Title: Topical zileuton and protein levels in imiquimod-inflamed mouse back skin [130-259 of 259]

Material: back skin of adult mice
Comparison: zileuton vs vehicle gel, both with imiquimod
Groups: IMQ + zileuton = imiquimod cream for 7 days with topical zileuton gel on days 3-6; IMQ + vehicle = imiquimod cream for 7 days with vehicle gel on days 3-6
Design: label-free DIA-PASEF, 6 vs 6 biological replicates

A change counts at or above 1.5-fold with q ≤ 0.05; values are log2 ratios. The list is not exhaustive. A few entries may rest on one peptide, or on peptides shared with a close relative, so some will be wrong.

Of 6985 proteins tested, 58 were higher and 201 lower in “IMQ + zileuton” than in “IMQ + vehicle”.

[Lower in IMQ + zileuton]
Serine protease inhibitor A3F (Serpina3f): -1.0; MARCKS-related protein (Marcksl1): -1.0; Large ribosomal subunit protein P1 (Rplp1): -1.0; Actin nucleation-promoting factor WAS (Was): -1.0; High affinity immunoglobulin epsilon receptor subunit gamma (Fcer1g): -1.0; Gasdermin-E (Gsdme): -0.9; Protein Churchill (Churc1): -0.9; ATPase inhibitor, mitochondrial (Atp5if1): -0.9; Sodium/glucose cotransporter 1 (Slc5a1): -0.9.
Large ribosomal subunit protein eL28 (Rpl28): -0.9; Ribonuclease 2B (Rnase2b): -0.9; Gap junction beta-2 protein (Gjb2): -0.9; Lipopolysaccharide-binding protein (Lbp): -0.9; Tumor necrosis factor alpha-induced protein 8-like protein 2 (Tnfaip8l2): -0.9; Lymphocyte cytosolic protein 2 (Lcp2): -0.9; Brain-specific serine protease 4 (Prss22): -0.9; Protein S100-A14 (S100a14): -0.9; Cytochrome c oxidase subunit 7C, mitochondrial (Cox7c): -0.9.
Isopentenyl-diphosphate Delta-isomerase 1 (Idi1): -0.9; Ig gamma-3 chain C region (P03987): -0.9; Costars family protein ABRACL (Abracl): -0.9; Serine protease 27 (Prss27): -0.9; Inter alpha-trypsin inhibitor, heavy chain 4 (Itih4): -0.9; GrpE protein homolog 2, mitochondrial (Grpel2): -0.9; Tropomyosin alpha-3 chain (Tpm3): -0.9; Sterile alpha motif domain-containing protein 9-like (Samd9l): -0.9; Ig kappa chain V-IV region S107B (P01680): -0.8.
Cystatin-A (Csta): -0.8; Tumor necrosis factor alpha-induced protein 2 (Tnfaip2): -0.8; Large ribosomal subunit protein P2 (Rplp2): -0.8; Fatty acyl-CoA reductase 1 (Far1): -0.8; Lymphocyte-specific protein 1 (Lsp1): -0.8; F-BAR and double SH3 domains protein 1 (Fchsd1): -0.8; Inter-alpha-trypsin inhibitor heavy chain H2 (Itih2): -0.8; Antileukoproteinase (Slpi): -0.8; Neutrophil cytosol factor 1 (Ncf1): -0.8.
SH3 domain-binding glutamic acid-rich-like protein 3 (Sh3bgrl3): -0.8; Cytochrome c oxidase subunit NDUFA4 (Ndufa4): -0.8; Complement C3 (C3): -0.8; Zinc transporter SLC39A7 (Slc39a7): -0.8; Tumor protein D52 (Tpd52): -0.8; Coronin-1A (Coro1a): -0.8; Fos-related antigen 2 (Fosl2): -0.8; Lymphocyte antigen 6C1 (Ly6c1): -0.8; Sarcoplasmic/endoplasmic reticulum calcium ATPase 3 (Atp2a3): -0.8.
Adapter Sh3bgrl (Sh3bgrl): -0.8; Myosin light polypeptide 6 (Myl6): -0.8; Protein AMBP (Ambp): -0.8; V-type proton ATPase subunit G 1 (Atp6v1g1): -0.8; Complement factor B (Cfb): -0.8; Dehydrogenase/reductase SDR family member 9 (Dhrs9): -0.8; Glia maturation factor gamma (Gmfg): -0.8; Y-box-binding protein 1 (Ybx1): -0.8; Ragulator complex protein LAMTOR1 (Lamtor1): -0.8.
Regulator of G-protein signaling 10 (Rgs10): -0.8; ATP synthase F(1) complex subunit delta, mitochondrial (Atp5f1d): -0.8; Apolipoprotein B receptor (Apobr): -0.8; Ras association domain-containing protein 2 (Rassf2): -0.8; Large ribosomal subunit protein mL50 (Mrpl50): -0.8; Serum amyloid P-component (Apcs): -0.8; Short-chain dehydrogenase/reductase family 9C member 7 (Sdr9c7): -0.8; Interleukin-1 receptor antagonist protein (Il1rn): -0.8; WD repeat- and FYVE domain-containing protein 4 (Wdfy4): -0.8.
5-hydroxyisourate hydrolase (Urah): -0.7; BCL2/adenovirus E1B 19 kDa protein-interacting protein 3-like (Bnip3l): -0.7; Ectonucleoside triphosphate diphosphohydrolase 7 (Entpd7): -0.7; Cathepsin E (Ctse): -0.7; Glycerol kinase (Gk): -0.7; EF-hand domain-containing protein D2 (Efhd2): -0.7; Ferroxidase HEPHL1 (Hephl1): -0.7; Inter-alpha-trypsin inhibitor heavy chain H1 (Itih1): -0.7; Carboxypeptidase B2 (Cpb2): -0.7.
Integrin beta-2 (Itgb2): -0.7; Pro-interleukin-16 (Il16): -0.7; Fermitin family homolog 3 (Fermt3): -0.7; Allograft inflammatory factor 1 (Aif1): -0.7; Procathepsin L (Ctsl): -0.7; NADPH oxidase 2 (Cybb): -0.7; Serine/threonine-protein phosphatase with EF-hands 2 (Ppef2): -0.7; Guanine nucleotide-binding protein subunit alpha-15 (Gna15): -0.7; Alpha-2-antiplasmin (Serpinf2): -0.7.
Myomegalin (Pde4dip): -0.7; Inhibitor of nuclear factor kappa-B kinase subunit epsilon (Ikbke): -0.7; Hydroxymethylglutaryl-CoA synthase, cytoplasmic (Hmgcs1): -0.7; Nesprin-1 (Syne1): -0.7; Napsin-A (Napsa): -0.7; Ergosterol biosynthetic protein 28 homolog (Erg28): -0.7; Protein MAL2 (Mal2): -0.7; Microfibrillar-associated protein 2 (Mfap2): -0.7; Deoxyhypusine hydroxylase (Dohh): -0.7.
Brain acid soluble protein 1 (Basp1): -0.7; Serotransferrin (Tf): -0.7; DNA-directed RNA polymerases I, II, and III subunit RPABC2 (Polr2f): -0.7; Acid phosphatase type 7 (Acp7): -0.7; Tropomyosin alpha-4 chain (Tpm4): -0.7; Cysteine-rich secretory protein LCCL domain-containing 2 (Crispld2): -0.7; Phosphatidylinositol-glycan-specific phospholipase D (Gpld1): -0.7; Arginase-1 (Arg1): -0.7; Keratin, type I cytoskeletal 17 (Krt17): -0.7.
DNA-directed RNA polymerases I, II, and III subunit RPABC5 (Polr2l): -0.7; Src kinase-associated phosphoprotein 2 (Skap2): -0.7; CYFIP-related Rac1 interactor B (Cyrib): -0.7; Chromatin accessibility complex protein 1 (Chrac1): -0.7; Inter-alpha-trypsin inhibitor heavy chain H3 (Itih3): -0.7; Tyrosine-protein phosphatase non-receptor type 6 (Ptpn6): -0.7; Formyl peptide receptor 2 (Fpr2): -0.6; Hematopoietic lineage cell-specific protein (Hcls1): -0.6; Oncostatin-M-specific receptor subunit beta (Osmr): -0.6.
Charged multivesicular body protein 4b (Chmp4b): -0.6; Docking protein 3 (Dok3): -0.6; Inhibitor of carbonic anhydrase (Inhca): -0.6; Cytosolic phospholipase A2 epsilon (Pla2g4e): -0.6; Magnesium transporter NIPA4 (Nipal4): -0.6; Sodium- and chloride-dependent taurine transporter (Slc6a6): -0.6; ABI gene family member 3 (Abi3): -0.6; Dipeptidyl peptidase 1 (Ctsc): -0.6; 14-3-3 protein theta (Ywhaq): -0.6.
Nucleobindin-2 (Nucb2): -0.6; Vitamin D-binding protein (Gc): -0.6; Importin subunit alpha-1 (Kpna2): -0.6; Large ribosomal subunit protein mL49 (Mrpl49): -0.6; Tyrosine-protein kinase Fgr (Fgr): -0.6; Complement factor I (Cfi): -0.6; Ig kappa chain V-VI region NQ2-6.1 (P04945): -0.6; Carboxypeptidase A4 (Cpa4): -0.6; Fibronectin (Fn1): -0.6.
Cytochrome P450 7B1 (Cyp7b1): -0.6; Squalene synthase (Fdft1): -0.6; Plastin-2 (Lcp1): -0.6; Trafficking protein particle complex subunit 3 (Trappc3): -0.6.